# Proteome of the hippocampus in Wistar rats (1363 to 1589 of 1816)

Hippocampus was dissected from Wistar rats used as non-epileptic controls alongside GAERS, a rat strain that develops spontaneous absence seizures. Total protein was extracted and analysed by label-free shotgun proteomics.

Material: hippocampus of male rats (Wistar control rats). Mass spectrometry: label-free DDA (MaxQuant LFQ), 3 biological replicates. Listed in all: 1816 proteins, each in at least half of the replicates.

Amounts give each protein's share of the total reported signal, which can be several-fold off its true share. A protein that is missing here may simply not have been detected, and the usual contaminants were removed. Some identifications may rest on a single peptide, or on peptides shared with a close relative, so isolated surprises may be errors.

| symbol | protein id | protein name | amount (ppm) | seen in |
| --- | --- | --- | --- | --- |
| Eif2s1 | P68101 | Eukaryotic translation initiation factor 2 subunit 1 | 20 | 3/3 |
| Mff | Q4KM98 | Mitochondrial fission factor | 20 | 3/3 |
| Pdlim5 | Q62920 | PDZ and LIM domain protein 5 | 20 | 3/3 |
| Tmt1a | Q3KRE2 | Thiol methyltransferase 1A | 20 | 2/3 |
| Tmed10 | Q63584 | Transmembrane emp24 domain-containing protein 10 | 20 | 2/3 |
| Rdh11 | Q6AXX5 | NADP-retinol dehydrogenase | 20 | 3/3 |
| Endod1 | D3ZIP8 | Endonuclease domain containing 1 | 20 | 2/3 |
| Tpm1 | Q91XN7 | Tropomyosin alpha isoform | 20 | 3/3 |
| Abce1 | D3ZD23 | ATP binding cassette subfamily E member 1 | 20 | 3/3 |
| Chl1 | M0RC17 | Neural cell adhesion molecule L1-like protein | 20 | 3/3 |
| Gart | G3V918 | Trifunctional purine biosynthetic protein adenosine-3 | 20 | 2/3 |
| Actr10 | Q5M9F7 | Actin-related protein 10 | 20 | 3/3 |
| Gdpd1 | Q0VGK4 | Lysophospholipase D GDPD1 | 20 | 3/3 |
| Atxn10 | Q9ER24 | Ataxin-10 | 20 | 3/3 |
| Eif4g2 | Q5BJU2 | Eif4g2 protein | 19 | 3/3 |
| Pdpk1 | O55173 | 3-phosphoinositide-dependent protein kinase 1 | 19 | 2/3 |
| Ahnak | A0A0G2JU96 | AHNAK nucleoprotein | 19 | 3/3 |
| Thtpa | Q8CGV7 | Thiamine-triphosphatase | 19 | 3/3 |
| Cd99l2 | Q8R1R5 | CD99 antigen-like protein 2 | 19 | 3/3 |
| Cdh13 | F1M7X3 | Cadherin-13 | 19 | 3/3 |
| Glrx | Q9ESH6 | Glutaredoxin-1 | 19 | 3/3 |
| Uba6 | D4A8H3 | Ubiquitin-like modifier-activating enzyme 6 | 19 | 3/3 |
| B1WBY5 | B1WBY5 |  | 19 | 3/3 |
| Gabrb2 | P63138 | Gamma-aminobutyric acid receptor subunit beta-2 | 19 | 3/3 |
| Erlin2 | B5DEH2 | Erlin-2 | 19 | 3/3 |
| Pepd | Q5I0D7 | Xaa-Pro dipeptidase | 19 | 2/3 |
| Arl6 | B1WC73 | ADP-ribosylation factor-like protein 6 | 19 | 3/3 |
| Mat2a/Mat1a | P18298 | S-adenosylmethionine synthase isoform type-2 | 19 | 3/3 |
| Kit | A0A0G2JTL4 | Mast/stem cell growth factor receptor | 19 | 3/3 |
| Gatd1 | D3ZVI9 | Glutamine amidotransferase-like class 1 domain-containing protein 1 | 18 | 2/3 |
| Uba3 | Q99MI7 | NEDD8-activating enzyme E1 catalytic subunit | 18 | 2/3 |
| Ttr | P02767 | Transthyretin | 18 | 3/3 |
| Ndufa1 | B4F7B9 | NADH dehydrogenase [ubiquinone] 1 alpha subcomplex subunit 1 | 18 | 3/3 |
| Hnrnpa0 | F1M3H8 | Heterogeneous nuclear ribonucleoprotein A0 | 18 | 2/3 |
| Tollip | A2RUW1 | Toll-interacting protein | 18 | 3/3 |
| Acsl1/Acsl5 | P18163 | Long-chain-fatty-acid--CoA ligase 1 | 18 | 3/3 |
| Ppp1r2 | P50411 | Protein phosphatase inhibitor 2 | 18 | 2/3 |
| Marcksl1 | Q9EPH2 | MARCKS-related protein | 18 | 3/3 |
| Git1/Git2 | Q9Z272 | ARF GTPase-activating protein GIT1 | 18 | 2/3 |
| Copz1 | D4A8T3 | Coatomer subunit zeta | 18 | 3/3 |
| Nono | Q5FVM4 | Non-POU domain-containing octamer-binding protein | 18 | 2/3 |
| Asap1 | Q1AAU6 | Arf-GAP with SH3 domain, ANK repeat and PH domain-containing protein 1 | 18 | 3/3 |
| Katnal2 | F1M5A4 | Katanin p60 ATPase-containing subunit A-like 2 | 18 | 2/3 |
| Cox7a2l | B2RYT5 | Cytochrome c oxidase subunit 7A2-like, mitochondrial | 18 | 2/3 |
| Pdxp | Q8VD52 | Chronophin | 18 | 2/3 |
| Kif5b | Q2PQA9 | Kinesin-1 heavy chain | 18 | 2/3 |
| Arhgap35 | P81128 | Rho GTPase-activating protein 35 | 18 | 3/3 |
| Ptrhd1 | D3ZBG6 | peptidyl-tRNA hydrolase | 18 | 2/3 |
| Gga3 | A0A0G2JV04 | ADP-ribosylation factor-binding protein GGA3 | 18 | 3/3 |
| Khsrp | Q99PF5 | Far upstream element-binding protein 2 | 18 | 2/3 |
| Gstt2 | P30713 | Glutathione S-transferase theta-2 | 17 | 3/3 |
| Scai | F1M3P6 | Protein SCAI | 17 | 3/3 |
| Asah1 | Q6P7S1 | Acid ceramidase | 17 | 2/3 |
| Ptprn2 | Q63475 | Receptor-type tyrosine-protein phosphatase N2 | 17 | 3/3 |
| Tecr | Q64232 | Very-long-chain enoyl-CoA reductase | 17 | 3/3 |
| Abhd6 | Q5XI64 | Monoacylglycerol lipase ABHD6 | 17 | 2/3 |
| Ctnnd1 | D3ZZZ9 | Catenin delta 1 | 17 | 2/3 |
| G6pdx | P05370 | Glucose-6-phosphate 1-dehydrogenase | 17 | 2/3 |
| Fam98a | Q5FWT1 | Protein FAM98A | 17 | 2/3 |
| Cab39 | A0A0G2JZH0 | Calcium binding protein 39 | 17 | 3/3 |
| Adcy9 | M0R5U4 | Adenylate cyclase type 9 | 17 | 2/3 |
| D3ZWW5 | D3ZWW5 |  | 17 | 2/3 |
| Gabarapl1/Gabarap | Q0VGK0 | Gamma-aminobutyric acid receptor-associated protein-like 1 | 17 | 2/3 |
| Gabarapl2 | P60522 | Gamma-aminobutyric acid receptor-associated protein-like 2 | 17 | 3/3 |
| Gng7 | P43425 | Guanine nucleotide-binding protein G(I)/G(S)/G(O) subunit gamma-7 | 17 | 3/3 |
| Tnik | A0A0G2K490 | non-specific serine/threonine protein kinase | 17 | 3/3 |
| Yars1 | Q4KM49 | Tyrosine--tRNA ligase, cytoplasmic | 17 | 3/3 |
| Lrrc59 | Q5RJR8 | Leucine-rich repeat-containing protein 59 | 17 | 3/3 |
| Snta1 | B5DFL0 | Alpha-1-syntrophin | 17 | 3/3 |
| Txnrd1 | O89049 | Thioredoxin reductase 1, cytoplasmic | 17 | 2/3 |
| Pdcd10 | Q6NX65 | Programmed cell death protein 10 | 17 | 3/3 |
| Kyat3 | Q58FK9 | Kynurenine--oxoglutarate transaminase 3 | 17 | 3/3 |
| Rps15a | P62246 | Small ribosomal subunit protein uS8 | 17 | 2/3 |
| Gpx4 | P36970 | Phospholipid hydroperoxide glutathione peroxidase | 17 | 2/3 |
| Farp1 | F1LYQ8 | FERM, ARHGEF and pleckstrin domain-containing protein 1 | 17 | 3/3 |
| Hnrnph1 | Q8VHV7 | Heterogeneous nuclear ribonucleoprotein H | 17 | 3/3 |
| Ppp1r9b | O35274 | Neurabin-2 | 17 | 3/3 |
| Pgm3 | B2RYN0 | Phosphoacetylglucosamine mutase | 17 | 3/3 |
| Rps24 | P62850 | Small ribosomal subunit protein eS24 | 16 | 3/3 |
| Ciapin1 | Q5XID1 | Anamorsin | 16 | 2/3 |
| Inpp4a | Q62784 | Inositol polyphosphate-4-phosphatase type I A | 16 | 3/3 |
| Sik3 | M0RD40 | Serine/threonine-protein kinase SIK3 | 16 | 3/3 |
| B2RZD1 | B2RZD1 |  | 16 | 3/3 |
| Tecpr1 | Q3ZBA0 | Tectonin beta-propeller repeat-containing protein 1 | 16 | 2/3 |
| Fkbp8 | Q3B7U9 | Peptidyl-prolyl cis-trans isomerase FKBP8 | 16 | 2/3 |
| Cd200 | P04218 | OX-2 membrane glycoprotein | 16 | 3/3 |
| Gclc | P19468 | Glutamate--cysteine ligase catalytic subunit | 16 | 3/3 |
| Mlc1 | D4ABB2 | Modulator of VRAC current 1 | 16 | 2/3 |
| Slc6a11 | P31647 | Sodium- and chloride-dependent GABA transporter 3 | 16 | 2/3 |
| Trappc6b | D3ZES2 | Trafficking protein particle complex subunit 6B | 16 | 3/3 |
| Nedd8 | Q71UE8 | Ubiquitin-like protein NEDD8 | 16 | 2/3 |
| Slc14a1 | P97689 | Urea transporter 1 | 16 | 2/3 |
| Kcnma1 | Q62976 | Calcium-activated potassium channel subunit alpha-1 | 16 | 3/3 |
| Prune2 | Q5BJR4 | Protein prune homolog 2 | 16 | 2/3 |
| Kcnd2/Kcnd3 | Q63881 | A-type voltage-gated potassium channel KCND2 | 16 | 3/3 |
| Eif5 | Q07205 | Eukaryotic translation initiation factor 5 | 16 | 2/3 |
| AABR07026291.1 | Q7TQ77 | Ac1288 | 16 | 3/3 |
| Ntm | Q62718 | Neurotrimin | 15 | 2/3 |
| Gcdh | D3ZT90 | Glutaryl-CoA dehydrogenase, mitochondrial | 15 | 3/3 |
| Dnpep | Q4V8H5 | Aspartyl aminopeptidase | 15 | 2/3 |
| Caskin1 | Q8VHK2 | Caskin-1 | 15 | 3/3 |
| Timm44 | O35094 | Mitochondrial import inner membrane translocase subunit TIM44 | 15 | 3/3 |
| Gmps | Q4V7C6 | GMP synthase [glutamine-hydrolyzing] | 15 | 2/3 |
| Rps2 | P27952 | Small ribosomal subunit protein uS5 | 15 | 3/3 |
| Stx6 | Q63635 | Syntaxin-6 | 15 | 3/3 |
| Sec13 | Q5XFW8 | Protein SEC13 homolog | 15 | 2/3 |
| Stxbp5l | D3ZU84 | Syntaxin binding protein 5L | 15 | 2/3 |
| Abhd12 | Q6AYT7 | Lysophosphatidylserine lipase ABHD12 | 15 | 2/3 |
| Cyb5a | P00173 | Cytochrome b5 | 15 | 3/3 |
| Prnp | P13852 | Major prion protein | 15 | 3/3 |
| Nploc4 | Q9ES54 | Nuclear protein localization protein 4 homolog | 15 | 3/3 |
| Tomm22 | Q75Q41 | Mitochondrial import receptor subunit TOM22 homolog | 15 | 2/3 |
| Aldh4a1 | P0C2X9 | Delta-1-pyrroline-5-carboxylate dehydrogenase, mitochondrial | 15 | 3/3 |
| Smap1 | M0RC57 | Small ArfGAP 1 | 15 | 3/3 |
| Gripap1 | Q9JHZ4 | GRIP1-associated protein 1 | 15 | 3/3 |
| Csde1 | P18395 | Cold shock domain-containing protein E1 | 15 | 2/3 |
| Hnrnpab | Q9QX80 | Heterogeneous nuclear ribonucleoprotein A/B | 15 | 2/3 |
| Vcpip1 | Q8CF97 | Deubiquitinating protein VCPIP1 | 15 | 2/3 |
| Slc24a2 | O54701 | Sodium/potassium/calcium exchanger 2 | 15 | 3/3 |
| Adgrl1 | O88917 | Adhesion G protein-coupled receptor L1 | 15 | 3/3 |
| Mpdu1 | D3Z865 | Mannose-P-dolichol utilization defect 1 protein | 15 | 3/3 |
| Arcn1 | Q66H80 | Coatomer subunit delta | 15 | 3/3 |
| Scyl2 | D4A1Y0 | SCY1-like protein 2 | 15 | 3/3 |
| Rtraf | F7EMB2 | RNA transcription, translation and transport factor protein | 15 | 2/3 |
| Mars1 | D3Z941 | Methionine--tRNA ligase, cytoplasmic | 15 | 3/3 |
| Agpat3 | G3V648 | 1-acylglycerol-3-phosphate O-acyltransferase 3 | 14 | 2/3 |
| Rbbp9 | O88350 | Serine hydrolase RBBP9 | 14 | 3/3 |
| Uggt1 | Q9JLA3 | UDP-glucose:glycoprotein glucosyltransferase 1 | 14 | 3/3 |
| Rbbp7 | Q71UF4 | Histone-binding protein RBBP7 | 14 | 3/3 |
| Rpl15 | P61314 | Large ribosomal subunit protein eL15 | 14 | 3/3 |
| Hsd17b12 | Q6P7R8 | Very-long-chain 3-oxoacyl-CoA reductase | 14 | 2/3 |
| Snx2 | B2RYP4 | Sorting nexin-2 | 14 | 3/3 |
| Asns | P49088 | Asparagine synthetase [glutamine-hydrolyzing] | 14 | 3/3 |
| Fam114a2 | D3ZC89 | Family with sequence similarity 114, member A2 | 14 | 2/3 |
| Rsu1 | D4A8F2 | Ras suppressor protein 1 | 14 | 3/3 |
| Srsf2 | Q6PDU1 | Serine/arginine-rich splicing factor 2 | 14 | 2/3 |
| Matr3 | P43244 | Matrin-3 | 14 | 2/3 |
| Fubp1 | Q32PX7 | Far upstream element-binding protein 1 | 14 | 3/3 |
| Slc38a3 | Q9JHZ9 | Sodium-coupled neutral amino acid transporter 3 | 14 | 2/3 |
| Hsdl1 | Q4V8B7 | Inactive hydroxysteroid dehydrogenase-like protein 1 | 14 | 2/3 |
| Gria3 | P19492 | Glutamate receptor 3 | 14 | 3/3 |
| Armc1 | B0BN83 | Armadillo repeat-containing protein 1 | 14 | 3/3 |
| Hdac6 | A0A0G2QC41 | Protein deacetylase HDAC6 | 14 | 3/3 |
| Bckdhb | P35738 | 2-oxoisovalerate dehydrogenase subunit beta, mitochondrial | 14 | 3/3 |
| Pak2 | Q64303 | Serine/threonine-protein kinase PAK 2 | 14 | 2/3 |
| Decr1 | Q64591 | 2,4-dienoyl-CoA reductase [(3E)-enoyl-CoA-producing], mitochondrial | 14 | 2/3 |
| Acsl3 | Q63151 | Fatty acid CoA ligase Acsl3 | 14 | 3/3 |
| Srsf3 | Q0ZFS8 | Serine/arginine-rich splicing factor 3 | 14 | 2/3 |
| Bcl2l13 | D3ZT71 | Bcl2-like 13 | 14 | 3/3 |
| Cd82 | O70352 | CD82 antigen | 14 | 2/3 |
| Grin1 | P35439 | Glutamate receptor ionotropic, NMDA 1 | 14 | 2/3 |
| Lars1 | Q5PPJ6 | Leucine--tRNA ligase, cytoplasmic | 14 | 3/3 |
| Vars1 | Q04462 | Valine--tRNA ligase | 14 | 3/3 |
| Wdr44 | Q9R037 | WD repeat-containing protein 44 | 14 | 3/3 |
| Abca8a | D3ZXD2 | ATP-binding cassette, subfamily A (ABC1), member 8a | 14 | 2/3 |
| Hdgf | Q8VHK7 | Hepatoma-derived growth factor | 13 | 2/3 |
| Cmpk2 | D3ZC63 | UMP-CMP kinase 2, mitochondrial | 13 | 2/3 |
| Emb | O88775 | Embigin | 13 | 3/3 |
| Arf6 | P62332 | ADP-ribosylation factor 6 | 13 | 2/3 |
| Folh1 | P70627 | Glutamate carboxypeptidase 2 | 13 | 2/3 |
| Snx5 | B1H267 | Sorting nexin-5 | 13 | 3/3 |
| Dnaja3 | G3V6I5 | DnaJ heat shock protein family (Hsp40) member A3 | 13 | 2/3 |
| Kiaa1671 | A0A0G2JZ88 | KIAA1671 homolog | 13 | 2/3 |
| Hexb | Q6AXR4 | Beta-hexosaminidase subunit beta | 13 | 3/3 |
| Rragc | Q0D2L6 | Ras-related GTP-binding protein | 13 | 3/3 |
| Ccny | F1MA89 | Cyclin Y | 13 | 3/3 |
| Dgkg | P49620 | Diacylglycerol kinase gamma | 13 | 2/3 |
| Prxl2b | D3ZVR7 | Prostamide/prostaglandin F synthase | 13 | 2/3 |
| Dgkb | P49621 | Diacylglycerol kinase beta | 13 | 2/3 |
| Txn2 | P97615 | Thioredoxin, mitochondrial | 13 | 3/3 |
| Rabggta | Q08602 | Geranylgeranyl transferase type-2 subunit alpha | 13 | 2/3 |
| Iqgap2 | F1LW74 | IQ motif containing GTPase activating protein 2 | 13 | 3/3 |
| Epm2aip1 | F1M471 | EPM2A interacting protein 1 | 13 | 3/3 |
| Clasp1 | A0A0G2JTD7 | Cytoplasmic linker associated protein 1 | 13 | 2/3 |
| Coro7 | O35828 | Coronin-7 | 13 | 2/3 |
| Rpl19 | P84100 | Large ribosomal subunit protein eL19 | 13 | 2/3 |
| Caprin1 | Q5M9G3 | Caprin-1 | 13 | 2/3 |
| Pdia4 | P38659 | Protein disulfide-isomerase A4 | 13 | 3/3 |
| Slc12a2 | Q9QX10 | Na-K-Cl cotransporter | 13 | 2/3 |
| Mat2b | Q5U2R0 | Methionine adenosyltransferase 2 subunit beta | 13 | 3/3 |
| Vamp7 | Q9JHW5 | Vesicle-associated membrane protein 7 | 13 | 2/3 |
| Pitpnm1 | Q5U2N3 | Membrane-associated phosphatidylinositol transfer protein 1 | 13 | 3/3 |
| Ncs1 | P62168 | Neuronal calcium sensor 1 | 13 | 2/3 |
| Vps45 | O08700 | Vacuolar protein sorting-associated protein 45 | 13 | 3/3 |
| Snx6 | B5DEY8 | Sorting nexin | 12 | 3/3 |
| Ipo9 | D4A857 | Importin 9 | 12 | 2/3 |
| Eif3j | A0JPM9 | Eukaryotic translation initiation factor 3 subunit J | 12 | 3/3 |
| Tmpo | Q62733 | Lamina-associated polypeptide 2, isoform beta | 12 | 2/3 |
| Mri1 | Q5HZE4 | Methylthioribose-1-phosphate isomerase | 12 | 2/3 |
| Gss | P46413 | Glutathione synthetase | 12 | 2/3 |
| Eif3d | Q6AYK8 | Eukaryotic translation initiation factor 3 subunit D | 12 | 2/3 |
| Exoc2 | O54921 | Exocyst complex component 2 | 12 | 2/3 |
| Padi2 | P20717 | Protein-arginine deiminase type-2 | 12 | 2/3 |
| Rasgrf2 | A0A0G2JW65 | RAS protein-specific guanine nucleotide-releasing factor 2 | 12 | 2/3 |
| Camk4 | P13234 | Calcium/calmodulin-dependent protein kinase type IV | 12 | 2/3 |
| Pclo | Q9JKS6 | Protein piccolo | 12 | 2/3 |
| Gpx1 | P04041 | Glutathione peroxidase 1 | 12 | 3/3 |
| Ap1g1 | B2RYN6 | AP-1 complex subunit gamma | 12 | 3/3 |
| Rap1gap2 | A0A0G2K0S7 | RAP1 GTPase activating protein 2 | 12 | 2/3 |
| Necab2 | F1LQY6 | N-terminal EF-hand calcium-binding protein 2 | 12 | 2/3 |
| Pde1b | Q01066 | Dual specificity calcium/calmodulin-dependent 3',5'-cyclic nucleotide phosphodiesterase 1B | 12 | 2/3 |
| Gyg1 | O08730 | Glycogenin-1 | 12 | 2/3 |
| Rtca | Q68FS8 | RNA 3'-terminal phosphate cyclase | 12 | 2/3 |
| Macf1 | D3ZHV2 | Microtubule-actin cross-linking factor 1 | 12 | 3/3 |
| Klc2 | B2GV74 | Kinesin light chain | 12 | 2/3 |
| Cul1 | B1WBY1 | Cullin-1 | 12 | 2/3 |
| Pals2 | B5DFE0 | Protein associated with LIN7 2, MAGUK p55 family member | 12 | 3/3 |
| Hspa2 | P14659 | Heat shock-related 70 kDa protein 2 | 12 | 2/3 |
| Rabgap1 | D3ZX42 | RAB GTPase activating protein 1 | 12 | 3/3 |
| Agpat4 | Q924S1 | 1-acyl-sn-glycerol-3-phosphate acyltransferase delta | 12 | 2/3 |
| Pecr | Q9WVK3 | Peroxisomal trans-2-enoyl-CoA reductase | 12 | 2/3 |
| Stub1 | A6HD62 | E3 ubiquitin-protein ligase CHIP | 12 | 3/3 |
| Hspa12b | D3ZVM5 | Heat shock protein family A (Hsp70) member 12B | 11 | 3/3 |
| Nap1l4 | Q5U2Z3 | Nucleosome assembly protein 1-like 4 | 11 | 2/3 |
| Mtmr12 | Q5FVM6 | Myotubularin-related protein 12 | 11 | 2/3 |
| B2GUZ6 | B2GUZ6 |  | 11 | 2/3 |
| Ralb | P36860 | Ras-related protein Ral-B | 11 | 2/3 |
| Ampd2 | Q02356 | AMP deaminase 2 | 11 | 2/3 |
| Erh | B2RYQ5 | Enhancer of rudimentary homolog | 11 | 3/3 |
| Q5VLR5 | Q5VLR5 |  | 11 | 2/3 |
| Rexo2 | Q5U1X1 | Oligoribonuclease, mitochondrial | 11 | 2/3 |
| Ampd3/Ampd1 | O09178 | AMP deaminase 3 | 11 | 2/3 |
| Cdv3 | Q5XIM5 | Protein CDV3 homolog | 11 | 3/3 |
| Cnpy2 | A0JN30 | Canopy FGF signaling regulator 2 | 11 | 2/3 |
| Sfxn1 | Q63965 | Sideroflexin-1 | 11 | 2/3 |
| Snrpd2 | M0R8K2 | Small nuclear ribonucleoprotein Sm D2 | 11 | 3/3 |
| Stx7 | O70257 | Syntaxin-7 | 11 | 2/3 |